Nitrososphaera viennensis rpl10p, 50S ribosomal protein L10

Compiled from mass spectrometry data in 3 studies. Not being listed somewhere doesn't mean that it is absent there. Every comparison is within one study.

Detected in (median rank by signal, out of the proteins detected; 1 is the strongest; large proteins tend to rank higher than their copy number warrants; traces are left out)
• cultured cells | #66 of 1100 (2 studies, 51 to 82)

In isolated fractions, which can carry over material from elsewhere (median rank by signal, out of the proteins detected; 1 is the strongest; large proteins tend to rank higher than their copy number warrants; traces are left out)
• cultured cells, membranes | #93 of 530 (1 study)

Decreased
• 0.1 mM vs 2 mM inorganic carbon, with catalase [Nitrososphaera viennensis strain EN76 cultures]: 1.5× (n=9)
• 0 mM vs 0.25 mM inorganic carbon, with pyruvate [Nitrososphaera viennensis strain EN76 cultures]: 1.7× (n=5)